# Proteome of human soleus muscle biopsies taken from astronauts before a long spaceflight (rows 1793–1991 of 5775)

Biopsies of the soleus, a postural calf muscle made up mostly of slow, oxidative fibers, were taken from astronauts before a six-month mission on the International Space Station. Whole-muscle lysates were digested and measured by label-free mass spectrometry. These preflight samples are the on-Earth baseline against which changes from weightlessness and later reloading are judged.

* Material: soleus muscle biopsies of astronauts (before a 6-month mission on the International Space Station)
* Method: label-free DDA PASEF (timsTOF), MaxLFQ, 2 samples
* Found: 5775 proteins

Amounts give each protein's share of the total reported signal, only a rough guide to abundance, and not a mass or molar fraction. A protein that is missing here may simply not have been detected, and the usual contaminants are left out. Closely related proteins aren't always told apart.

1793. ETFRF1 [46 ppm]
1794. HDHD5 [46 ppm]
1795. ITIH2 [46 ppm]
1796. ARL13B [46 ppm]
1797. EXOC2 [46 ppm]
1798. DNAJC13 [46 ppm]
1799. BTF3L4 [46 ppm]
1800. EIF5 [46 ppm]
1801. CPN2 [46 ppm]
1802. PMPCA [45 ppm]
1803. IGLC7 [45 ppm]
1804. STOM [45 ppm]
1805. NHERF1 [45 ppm]
1806. CAPG [45 ppm]
1807. ACO1 [45 ppm]
1808. DNAJC11 [45 ppm]
1809. UQCC2 [45 ppm]
1810. RRAS2 [45 ppm]
1811. MKLN1 [45 ppm]
1812. PLA2G15 [45 ppm]
1813. PLCB3 [45 ppm]
1814. GET4 [45 ppm]
1815. TNFAIP8L3 [45 ppm]
1816. MRPL24 [45 ppm]
1817. DENND4C [45 ppm]
1818. S100A11 [45 ppm]
1819. MTCL2 [45 ppm]
1820. PRDX4 [45 ppm]
1821. CTNNA1 [45 ppm]
1822. PSAP [45 ppm]
1823. NES [45 ppm]
1824. PPAN [45 ppm]
1825. UCHL5 [45 ppm]
1826. IQGAP3 [44 ppm]
1827. DDX39B [44 ppm]
1828. PPP3CB [44 ppm]
1829. H1-2 [44 ppm]
1830. HIGD2A [44 ppm]
1831. PGRMC1 [44 ppm]
1832. KIFBP [44 ppm]
1833. PRKCD [44 ppm]
1834. SEC22B [44 ppm]
1835. ALDH7A1 [44 ppm]
1836. CALD1 [44 ppm]
1837. CPS1 [44 ppm]
1838. CDK11A/CDK11B [44 ppm]
1839. PANK2/PANK3 [44 ppm]
1840. SRPRA [44 ppm]
1841. RRP12 [44 ppm]
1842. HINT3 [44 ppm]
1843. PARP1 [44 ppm]
1844. GLOD4 [44 ppm]
1845. MICALL1 [44 ppm]
1846. CDC37 [44 ppm]
1847. NUDT9 [43 ppm]
1848. STAU1 [43 ppm]
1849. COG5 [43 ppm]
1850. CCT6A [43 ppm]
1851. TIMM50 [43 ppm]
1852. RABEP2 [43 ppm]
1853. F10 [43 ppm]
1854. TJP2 [43 ppm]
1855. RPS17 [43 ppm]
1856. KIF1C [43 ppm]
1857. RAC2 [43 ppm]
1858. KANK2 [43 ppm]
1859. EPS8 [43 ppm]
1860. DVL3 [43 ppm]
1861. SRI [43 ppm]
1862. TIMM29 [43 ppm]
1863. WDCP [43 ppm]
1864. ADAR [43 ppm]
1865. RAB6A [43 ppm]
1866. TRIP11 [43 ppm]
1867. CES2 [43 ppm]
1868. MYH11 [43 ppm]
1869. DDAH1 [43 ppm]
1870. BCR [43 ppm]
1871. RANGAP1 [43 ppm]
1872. RANBP6 [43 ppm]
1873. DDX24 [43 ppm]
1874. DRAP1 [43 ppm]
1875. TMED5 [42 ppm]
1876. STX11 [42 ppm]
1877. CAVIN2 [42 ppm]
1878. THYN1 [42 ppm]
1879. SLFN11/SLFN13 [42 ppm]
1880. SMC3 [42 ppm]
1881. APCS [42 ppm]
1882. CUTC [42 ppm]
1883. L1RE1 [42 ppm]
1884. PERM1 [42 ppm]
1885. CPD [42 ppm]
1886. ORM2 [42 ppm]
1887. TYW1/TYW1B [42 ppm]
1888. PICALM [42 ppm]
1889. TMEM65 [42 ppm]
1890. NHLRC2 [42 ppm]
1891. TMED4 [42 ppm]
1892. SESTD1 [42 ppm]
1893. FBXO22 [42 ppm]
1894. TCP1 [42 ppm]
1895. UBTD2 [42 ppm]
1896. ERG28 [42 ppm]
1897. MRE11 [42 ppm]
1898. REPS1 [42 ppm]
1899. CPOX [42 ppm]
1900. SH3BP4 [42 ppm]
1901. UACA [42 ppm]
1902. ABCF1 [41 ppm]
1903. DNAL1 [41 ppm]
1904. ANG [41 ppm]
1905. SEC11C [41 ppm]
1906. ARFGAP3 [41 ppm]
1907. ECM1 [41 ppm]
1908. PCCB [41 ppm]
1909. KPNA6 [41 ppm]
1910. FN3K [41 ppm]
1911. NFKB1 [41 ppm]
1912. PYCARD [41 ppm]
1913. VPS26A [41 ppm]
1914. CNOT1 [41 ppm]
1915. WTAP [41 ppm]
1916. DPP4 [41 ppm]
1917. SUGP1 [41 ppm]
1918. ACTR1A [41 ppm]
1919. SEPTIN9 [41 ppm]
1920. UBE2O [41 ppm]
1921. DHRS7 [41 ppm]
1922. PCCA [41 ppm]
1923. HIKESHI [41 ppm]
1924. GUK1 [41 ppm]
1925. VPS36 [41 ppm]
1926. ARAF [41 ppm]
1927. TBC1D4 [41 ppm]
1928. ANXA3 [41 ppm]
1929. DTYMK [40 ppm]
1930. MAPRE2 [40 ppm]
1931. COPG2 [40 ppm]
1932. FLII [40 ppm]
1933. STRAP [40 ppm]
1934. CYRIB [40 ppm]
1935. SAMD9 [40 ppm]
1936. HECTD1 [40 ppm]
1937. OCRL [40 ppm]
1938. CORO2B [40 ppm]
1939. RPL11 [40 ppm]
1940. TIMM21 [40 ppm]
1941. CD34 [40 ppm]
1942. TFCP2 [40 ppm]
1943. SOWAHC [40 ppm]
1944. PDXDC1 [40 ppm]
1945. BRD8 [40 ppm]
1946. ISOC1 [40 ppm]
1947. EXOSC8 [40 ppm]
1948. GNA13 [40 ppm]
1949. GORAB [40 ppm]
1950. COL11A1 [40 ppm]
1951. ABHD14B [40 ppm]
1952. CD99 [40 ppm]
1953. RNF20 [40 ppm]
1954. TBC1D13 [40 ppm]
1955. SCRN1 [40 ppm]
1956. BAZ2A [40 ppm]
1957. RPL13 [40 ppm]
1958. AGT [40 ppm]
1959. ZNF512B [40 ppm]
1960. PSMA2 [40 ppm]
1961. SHC1 [40 ppm]
1962. CUTA [40 ppm]
1963. BCAP31 [40 ppm]
1964. ERLIN2 [40 ppm]
1965. YEATS4 [40 ppm]
1966. TNS2 [40 ppm]
1967. RPS3 [40 ppm]
1968. PRPF3 [39 ppm]
1969. AP2B1 [39 ppm]
1970. ARHGAP5 [39 ppm]
1971. DNAJC7 [39 ppm]
1972. SRSF10 [39 ppm]
1973. CBR1 [39 ppm]
1974. MPRIP [39 ppm]
1975. RMND1 [39 ppm]
1976. ITGB1 [39 ppm]
1977. NCOA5 [39 ppm]
1978. WDR45B [39 ppm]
1979. CHAMP1 [39 ppm]
1980. MRPS9 [39 ppm]
1981. SLC9A7 [39 ppm]
1982. VAMP3 [39 ppm]
1983. UTRN [39 ppm]
1984. PTPN9 [39 ppm]
1985. VBP1 [39 ppm]
1986. CSNK2A1 [39 ppm]
1987. WDR81 [39 ppm]
1988. UBE2M [39 ppm]
1989. DENR [39 ppm]
1990. PIK3C2A [39 ppm]
1991. PDLIM4 [39 ppm]